**Homo sapiens U3 small nucleolar RNA-associated protein NOL7 (NOL7) (entries 1 to 291 of 583)**

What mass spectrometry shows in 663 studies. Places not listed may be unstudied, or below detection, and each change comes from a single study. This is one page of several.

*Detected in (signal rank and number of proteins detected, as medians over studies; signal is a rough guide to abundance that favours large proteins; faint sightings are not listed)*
- D283 Med cells  #830 of 9600 (1 study)
- VL-17A cells  #660 of 6100 (1 study)
- imBMEP-A cells  #640 of 3500 (1 study)
- RCC4 cells  #1000 of 6300 (1 study)
- hematopoietic stem cells  #780 of 3500 (1 study)
- KCNR cells  #1300 of 8700 (1 study)
- NCI-H929 cells  #1300 of 8500 (1 study)
- OV231 cells  #1300 of 7200 (1 study)
- neural progenitor cells  #1500 of 7300 (3 studies, 1400 to 3000)
- RPMI-8226 cells  #1400 of 6200 (2 studies, 1100 to 1600)
- RD cells  #1600 of 7700 (2 studies, 1000 to 2100)
- TIG-3 cells  #1500 of 6700 (1 study)
- JJN-3 cells  #1700 of 8400 (1 study)
- diffuse intrinsic pontine glioma cells  #930 of 2600 (1 study)
- A431 cells  #1600 of 8000 (2 studies, 1300 to 2000)
- colorectal cancer organoids  #1500 of 6200 (1 study)
- N/TERT-1 keratinocytes  #1500 of 6900 (1 study)
- PSN1 cells  #1800 of 8900 (1 study)
- LP-1 cells  #1700 of 8100 (1 study)
- prostate cancer cells  #1600 of 7100 (3 studies, 1300 to 2000)
- T-ALL cells  #1700 of 7500 (1 study)
- Merkel cell carcinoma xenograft tumor (Homo sapiens with Mus musculus)  #2000 of 11000 (1 study)
- SK-MEL-2 cells  #1600 of 6600 (1 study)
- KM12 cells  #1600 of 6700 (1 study)
- HT-29 cells  #1700 of 7500 (5 studies, 1200 to 2400)
- Huh7 cells (Homo sapiens with MERS coronavirus)  #1700 of 6900 (1 study)
- Panc 10.05 cells  #1500 of 5500 (1 study)
- 1321N1 cells  #2100 of 11000 (1 study)
- BLM cells  #1800 of 7700 (1 study)
- SK-BR-3 cells  #1500 of 5700 (2 studies, 740 to 2300)
- low-grade serous ovarian carcinoma cell lines  #1500 of 5500 (1 study)
- giant cell tumor of bone cells  #1700 of 7000 (1 study)
- Mast97 cells  #1900 of 8700 (1 study)
- osteosarcoma cells  #1700 of 7100 (1 study)
- PEO1 cells  #1600 of 6300 (1 study)
- cultured cancer cells  #1900 of 8300 (1 study)
- SK-MEL-147 cells  #1800 of 8000 (1 study)
- MOLM-13 cells  #1400 of 4800 (4 studies, 1300 to 2900)
- pancreatic cancer cells  #1600 of 6300 (3 studies, 500 to 3600)
- 293T cells (Homo sapiens with Severe acute respiratory syndrome coronavirus 2)  #1800 of 7600 (1 study)
- NCI-H23 cells  #1700 of 6100 (2 studies, 1500 to 1800)
- double-positive cells  #1600 of 5800 (1 study)
- KYSE-270 cells  #1900 of 8300 (1 study)
- MAST109 cells  #2000 of 8700 (1 study)
- neurons  #1600 of 5800 (1 study)
- CuFi-5 cells  #1300 of 3700 (1 study)
- embryonic stem cells  #1800 of 7100 (6 studies, 1000 to 5100)
- 293T cells  #1900 of 7600 (1 study)
- LS180 cells  #2300 of 11000 (1 study)
- trophectoderm-like cells  #2100 of 8600 (1 study)
- LNCaP AI cells  #1800 of 6700 (1 study)
- BE(2)-C cells  #1900 of 7400 (1 study)
- MFM223 and MDA-MB-231 cells  #1900 of 6900 (1 study)
- astrocytes (Homo sapiens with Severe acute respiratory syndrome coronavirus 2)  #1700 of 5600 (1 study)
- MIA PaCa-2 cells  #1800 of 6100 (9 studies, middle half 1600 to 2300)
- lymphoma cell lines  #2200 of 9100 (1 study)
- HepG2 cells  #1900 of 6400 (18 studies, middle half 1400 to 2100)
- HAP1 cells  #2000 of 7100 (10 studies, middle half 1700 to 2700)
- cancer cell lines  #1900 of 6900 (2 studies, 1300 to 2500)
- JHOC-5 cells  #1900 of 6900 (2 studies, 1300 to 2600)
- CD8+ CAR-T cells  #1900 of 6400 (1 study)
- Flp-In 293 cells  #2100 of 7700 (1 study)
- Huh7 cells (Homo sapiens with Severe acute respiratory syndrome coronavirus 2)  #1800 of 5900 (2 studies, 1500 to 2100)
- SNU-C5 cells (Homo sapiens with Escherichia coli)  #2300 of 9100 (1 study)
- SK-N-SH cells (Homo sapiens with Severe acute respiratory syndrome coronavirus 2)  #1600 of 4600 (1 study)
- NCI-H1975 cells  #2200 of 7900 (1 study)
- colon organoids  #2100 of 7500 (1 study)
- induced pluripotent stem cells  #2100 of 7500 (16 studies, middle half 1300 to 2900)
- brain endothelial cells  #2300 of 8500 (1 study)
- astrocytes  #1800 of 5600 (1 study)
- SNU-C5 cells  #2200 of 8000 (1 study)
- SK-N-BE(2) cells (Homo sapiens with Human alphaherpesvirus 3)  #1800 of 5600 (1 study)
- aortic endothelial cells  #2300 of 8600 (1 study)
- DAOY cells  #2100 of 7000 (1 study)
- OPM-2 cells  #2300 of 8100 (1 study)
- AsPC-1 cells  #2000 of 6700 (1 study)
- Panc-1 cells  #2000 of 6600 (5 studies, 1800 to 3300)
- A2780 cells  #2200 of 7300 (3 studies, 2000 to 2300)
- NALM-6 cells  #2300 of 8100 (1 study)
- gastric cancer cell lines  #2200 of 7500 (1 study)
- AC16 cells (Homo sapiens with Severe acute respiratory syndrome coronavirus 2)  #1700 of 4400 (1 study)
- CD4+CCR6+ T cells  #1800 of 5000 (1 study)
- AMO-1 cells  #1600 of 3900 (2 studies, 940 to 2300)
- SK-N-BE(2)-C cells  #1800 of 4700 (1 study)
- OVCAR-3 cells  #2400 of 8700 (2 studies, 2000 to 2800)
- ES-2 cells  #1800 of 4800 (1 study)
- SW480 cells  #2100 of 6900 (7 studies, 1500 to 2400)
- SW620 cells  #2100 of 6700 (4 studies, 1700 to 2800)
- K562 cells  #2000 of 6100 (21 studies, middle half 1700 to 2500)
- OMM2.5 cells  #1500 of 3400 (1 study)
- glioma stem cells  #2200 of 7000 (3 studies, 1600 to 3900)
- OMM2.3 cells  #1500 of 3300 (1 study)
- SK-MEL-28 cells  #2200 of 7000 (2 studies, 1700 to 2600)
- stem cell-derived cerebral organoids  #1900 of 5600 (1 study)
- KMS-34 cells  #1800 of 4700 (1 study)
- Huh7 cells  #2200 of 7300 (10 studies, middle half 1900 to 2500)
- MV4-11 cells  #2200 of 6700 (5 studies, 1200 to 3100)
- HPAC cells  #2100 of 6100 (1 study)
- H460 cells  #1800 of 4800 (2 studies, 1500 to 2200)
- HCT116 cells  #2000 of 5800 (27 studies, middle half 1800 to 2500)
- MDA-MB-468 cells  #2100 of 6200 (4 studies, 1700 to 2600)
- SU.86.86 cells  #2400 of 7900 (1 study)
- HEK293T cells  #2000 of 5600 (31 studies, middle half 1700 to 2700)
- GP2d cells  #2100 of 6200 (1 study)
- skin  #2000 of 5200 (1 study)
- PLB-985 cells  #2100 of 5900 (1 study)
- CD4+ T cells  #2400 of 7700 (2 studies, 1400 to 3400)
- Kasumi-1 cells  #2000 of 5200 (2 studies, 1200 to 2700)
- fibroblasts (Homo sapiens with Human betaherpesvirus 5)  #2300 of 6900 (1 study)
- T-REx-293 cells  #2300 of 7100 (2 studies, 1700 to 2900)
- AML cells  #2200 of 6300 (2 studies, 2100 to 2200)
- bone marrow mesenchymal stem cells  #2300 of 7100 (1 study)
- mammary xenograft tumor (Homo sapiens with Mus musculus)  #2500 of 8100 (1 study)
- JSQ-3 cells  #1600 of 3300 (1 study)
- MCF10A cells  #2100 of 6000 (8 studies, middle half 1800 to 2400)
- neural stem cells  #2500 of 8400 (2 studies, 1800 to 3200)
- HEK293 cells  #2300 of 6800 (36 studies, middle half 1800 to 3000)
- hESC-derived organoids  #2400 of 7200 (1 study)
- T24 cells  #2500 of 7700 (2 studies, 1700 to 3200)
- HK-2 cells (Homo sapiens with Severe acute respiratory syndrome coronavirus 2)  #1900 of 4300 (1 study)
- SK-N-BE(2) cells  #2300 of 6600 (2 studies, 1800 to 2800)
- H1299 cells  #2200 of 5900 (2 studies, 1700 to 2600)
- DLD-1 cells  #2100 of 5600 (6 studies, 1700 to 3400)
- mammary epithelial and breast cancer cell lines  #1900 of 4300 (1 study)
- SF188 cells  #1500 of 2800 (1 study)
- mesenchymal stem cells  #2400 of 7200 (2 studies, 1500 to 3400)
- HT-1080 cells  #2000 of 5000 (5 studies, 1500 to 3600)
- MCF7 and T47D cells  #2500 of 7400 (1 study)
- astrocytes (Homo sapiens with Human immunodeficiency virus 1 with Severe acute respiratory syndrome coronavirus 2)  #2100 of 5600 (1 study)
- LPS141 cells  #2300 of 6600 (1 study)
- kidney endothelial cells  #2700 of 8500 (1 study)
- germinal vesicle oocytes  #2200 of 6000 (1 study)
- EBC-1 cells  #2400 of 7100 (1 study)
- DU145 cells  #2300 of 6200 (2 studies, 1700 to 2900)
- WM239A cells  #2500 of 7200 (1 study)
- EGI-1 cells  #2200 of 5800 (1 study)
- SW1990 cells  #2400 of 7000 (1 study)
- HSC-6 cells  #1700 of 3200 (1 study)
- Huh7 xenograft tumor (Homo sapiens with Mus musculus)  #1900 of 4400 (1 study)
- HaCaT cells  #2500 of 7100 (4 studies, 1500 to 3200)
- NB1 cells  #2700 of 8300 (2 studies, 1700 to 3700)
- embryoid bodies  #2500 of 7200 (1 study)
- granulosa cells  #2200 of 5700 (1 study)
- lung endothelial cells  #2700 of 8500 (1 study)
- prostate tumor orthograft (Homo sapiens with Mus musculus)  #1600 of 3000 (1 study)
- HFF-1 cells  #2500 of 7200 (2 studies, 1600 to 3400)
- SW1463 cells  #2800 of 8600 (1 study)
- Caco-2 cells  #2300 of 5900 (2 studies, 2200 to 2400)
- SH-SY5Y cells  #2600 of 7500 (11 studies, middle half 2100 to 3100)
- A549 cells (Homo sapiens with Human adenovirus C serotype 5)  #2300 of 5600 (1 study)
- HUVEC  #2600 of 7500 (4 studies, 1700 to 3300)
- U-87 MG cells  #2700 of 7900 (2 studies, 1700 to 3700)
- Jurkat cells  #2500 of 6700 (12 studies, middle half 1700 to 3000)
- AGS cells  #2200 of 5300 (3 studies, 2100 to 2200)
- SUP-T1 cells  #1600 of 2700 (2 studies, 1200 to 2000)
- SQ20B cells  #1700 of 3200 (1 study)
- colorectal tumor  #3100 of 10000 (1 study)
- MCF-7 cells  #2500 of 6700 (16 studies, middle half 1800 to 3100)
- BeWo b30 cells  #1900 of 4000 (1 study)
- spleen  #1700 of 3200 (1 study)
- U2OS cells  #2600 of 7000 (10 studies, middle half 1800 to 2900)
- CaOV3 cells  #2200 of 5000 (1 study)
- H441 cells  #2700 of 7600 (3 studies, 1500 to 2900)
- HEL92.1.7 cells  #2400 of 5800 (1 study)
- RKO cells  #2400 of 5900 (7 studies, 1600 to 3600)
- A549 cells (Homo sapiens with Influenza A virus)  #2900 of 8600 (3 studies, 2400 to 4300)
- MDA-MB-231 cells  #2300 of 5600 (23 studies, middle half 2100 to 2700)
- MDA-MB-231-LM2 cells  #2300 of 5600 (1 study)
- A375 cells  #2400 of 6100 (11 studies, middle half 2000 to 2700)
- Caco-2 cells (Homo sapiens with Severe acute respiratory syndrome coronavirus 2)  #2200 of 5100 (4 studies, 2200 to 3400)
- proximal tubular epithelial cells  #2500 of 6400 (1 study)
- CD34+ hematopoietic stem/progenitor cells  #2600 of 7000 (1 study)
- SKOV3-IP1 cells  #2500 of 6300 (1 study)
- IGROV1 cells  #2300 of 5200 (1 study)
- SIG-M5 cells  #2400 of 5800 (1 study)
- HMy2.C1R cells  #2800 of 7700 (1 study)
- A549-ACE2 cells (Homo sapiens with Severe acute respiratory syndrome-related coronavirus)  #2400 of 5700 (1 study)
- MD55A3 cells  #2800 of 7700 (1 study)
- PC-3 cells  #2700 of 7200 (6 studies, 1900 to 3900)
- MEL202 R625G-DEG cells  #2800 of 7900 (1 study)
- kidney tubular epithelial cells  #3100 of 9200 (1 study)
- THP-1 cells  #2500 of 6100 (10 studies, middle half 1600 to 3000)
- NCI-H292 cells  #2500 of 6000 (1 study)
- JeKo-1 cells  #2400 of 5500 (1 study)
- OV81.2 cells  #2700 of 7200 (1 study)
- 1BR3-hTERT cells  #2800 of 7400 (1 study)
- breast  #2500 of 5900 (1 study)
- BT-20 cells  #2900 of 8100 (1 study)
- A549-hACE2 cells (Homo sapiens with Severe acute respiratory syndrome coronavirus 2)  #2700 of 6700 (1 study)
- A549-ACE2 cells  #2500 of 5700 (3 studies, 2000 to 2500)
- SD-1 cells  #2500 of 5700 (1 study)
- fibroblasts  #2800 of 7300 (3 studies, 1500 to 3400)
- liver endothelial cells  #3000 of 8400 (1 study)
- A549-hACE2 cells  #2700 of 6700 (1 study)
- SCC61 cells  #1900 of 3300 (1 study)
- regulatory T cells  #1800 of 3100 (1 study)
- H9 embryonic stem cells  #2200 of 4600 (1 study)
- luminal progenitor cells  #2500 of 5800 (1 study)
- SK-HEP-1 cells  #2000 of 3600 (1 study)
- cardiac endothelial cells  #3000 of 8400 (1 study)
- MM.1S cells  #2500 of 5600 (8 studies, middle half 2100 to 3100)
- OVSAHO cells  #2300 of 5000 (1 study)
- 22Rv1 cells  #2600 of 6000 (5 studies, 1700 to 3500)
- SK-MEL-239 cells  #2300 of 4700 (1 study)
- T2 cells  #2300 of 4700 (1 study)
- RD cells (Homo sapiens with Enterovirus A71)  #1700 of 2600 (1 study)
- ARPE-19 cells  #2700 of 6600 (2 studies)
- MEG-01 cells  #2900 of 7300 (2 studies, 2100 to 3600)
- OCI-Ly1 cells  #3000 of 7900 (1 study)
- LS174T cells  #2600 of 6000 (1 study)
- Expi293F cells  #2000 of 3400 (1 study)
- A549-ACE2 cells (Homo sapiens with Severe acute respiratory syndrome coronavirus 2)  #2600 of 5700 (3 studies, 2200 to 2800)
- telencephalic organoids  #2600 of 5900 (1 study)
- HCT-15 cells  #2600 of 5900 (2 studies, 2400 to 2900)
- dermal microvascular endothelial cells  #2800 of 6700 (2 studies, 2500 to 3000)
- U937 cells  #2600 of 5800 (5 studies, 2300 to 3100)
- blood outgrowth endothelial cells  #3100 of 8300 (1 study)
- SK-OV-3 cells  #2400 of 4800 (3 studies, 2100 to 3400)
- ERα-CALUX cells  #2400 of 4700 (1 study)
- RC-K8 cells  #3100 of 7800 (1 study)
- UM-UC-3 cells  #2500 of 5200 (1 study)
- iPSC-derived endothelial cells  #2800 of 6700 (1 study)
- Hs 578T cells  #2600 of 5600 (2 studies, 1500 to 3700)
- OE33 cells  #2600 of 5500 (1 study)
- SEM cells  #3100 of 8100 (1 study)
- conventional CD4+ T cells  #1900 of 3000 (1 study)
- KG-1a cells  #2700 of 6000 (1 study)
- iPSC-derived cardiomyocyte differentiation culture  #2300 of 4400 (1 study)
- AML blasts  #2600 of 5800 (2 studies, 1900 to 3400)
- RS4;11 cells  #2700 of 5800 (1 study)
- PNT1A cells  #2500 of 5300 (1 study)
- T cells  #2200 of 3900 (2 studies, 2100 to 2200)
- SUM159PT cells  #2700 of 6000 (4 studies, 1500 to 3900)
- OKF6/TERT1 cells  #2300 of 4100 (1 study)
- Caki-1 cells  #2000 of 3400 (1 study)
- U1 cells (Homo sapiens with Human immunodeficiency virus 1)  #2800 of 6400 (1 study)
- Huh7 cells (Homo sapiens with SARS coronavirus)  #2800 of 6500 (1 study)
- SW480 and SW620 cells  #2100 of 3700 (1 study)
- NIH:OVCAR-3 cells  #2500 of 4900 (1 study)
- LNCaP cells  #2800 of 6300 (5 studies, 1000 to 3000)
- A549 cells (Homo sapiens with Severe acute respiratory syndrome coronavirus 2)  #2400 of 4500 (3 studies, 2000 to 3200)
- HL-60 cells  #2600 of 5500 (4 studies, 1100 to 3600)
- THP-1 macrophages  #2700 of 5600 (4 studies, 2100 to 4800)
- UT-7 cells  #2700 of 5900 (1 study)
- keratinocytes  #2400 of 4600 (2 studies, 2000 to 2800)
- NB4 cells  #2800 of 6000 (1 study)
- pancreas  #2300 of 4100 (2 studies, 1400 to 3200)
- monocyte-derived macrophages  #2800 of 6300 (2 studies, 2400 to 3300)
- OCI-AML5 cells  #2800 of 5900 (1 study)
- HaCaT cells (Homo sapiens with Human alphaherpesvirus 1)  #2700 of 5800 (1 study)
- RH36 cells  #2300 of 4300 (1 study)
- HEK293 Flp-In cells  #3300 of 8400 (1 study)
- mesangial cells  #3000 of 6800 (1 study)
- MOLT-4 cells  #2700 of 5600 (2 studies, 2200 to 3200)
- ACHN cells  #2100 of 3400 (1 study)
- Calu-3 cells  #3100 of 7400 (2 studies, 2000 to 4300)
- testis  #2800 of 5700 (1 study)
- HMC3 cells  #3300 of 8100 (2 studies, 2200 to 4400)
- Calu-3 cells (Homo sapiens with Severe acute respiratory syndrome coronavirus 2)  #3200 of 7400 (3 studies, 2400 to 4500)
- A549 cells  #3000 of 6700 (18 studies, middle half 2300 to 3200)
- valve interstitial cells  #3200 of 7600 (1 study)
- HEL cells  #2700 of 5500 (1 study)
- SNU-423 cells  #3000 of 6600 (1 study)
- HLE-B3 cells  #2500 of 4600 (1 study)
- brainstem organoids  #2000 of 3000 (1 study)
- MelJuSo cells  #2600 of 5000 (2 studies, 2000 to 3300)
- OVCAR-8 cells  #3000 of 6300 (2 studies, 2900 to 3000)
- liver sinusoidal endothelial cells  #3100 of 6800 (1 study)
- peripheral blood AML blasts  #2800 of 5500 (1 study)
- kidney organoids  #2400 of 4200 (1 study)
- QBI-293 cells  #3100 of 7000 (1 study)
- NCI-H2030 cells  #2800 of 5600 (2 studies, 2600 to 3000)
- HUVEC-CS cells  #2900 of 5900 (1 study)
- iPSC-derived neuronal cells  #3300 of 7600 (1 study)
- 143B cells  #2500 of 4500 (1 study)
- LUHMES cells  #2600 of 4700 (2 studies, 2000 to 3100)
- peripheral blood mononuclear cells  #3000 of 6300 (3 studies, 2400 to 3300)
- Ishikawa cells  #3100 of 6800 (1 study)
- HGEK-16 gingival keratinocytes  #2100 of 3100 (1 study)
- KG-1 cells  #3000 of 6000 (1 study)
- KM12SM cells  #3100 of 6700 (1 study)
- Ramos cells  #2800 of 5500 (4 studies, 1400 to 3800)
- naive T cells  #2800 of 5400 (1 study)
- KURAMOCHI cells  #2700 of 5100 (1 study)
- WPMY-1 cells  #2100 of 3100 (1 study)
- OCI-AML2 cells  #2800 of 5200 (2 studies, 2700 to 2900)
- A1847 cells  #2600 of 4400 (1 study)
- pluripotent stem cells  #2900 of 5600 (1 study)
- VCaP cells  #3300 of 7100 (1 study)
- Burkitt lymphoma tumor  #2700 of 4900 (1 study)
- HFFF2 cells (Homo sapiens with Human betaherpesvirus 5)  #3200 of 6800 (1 study)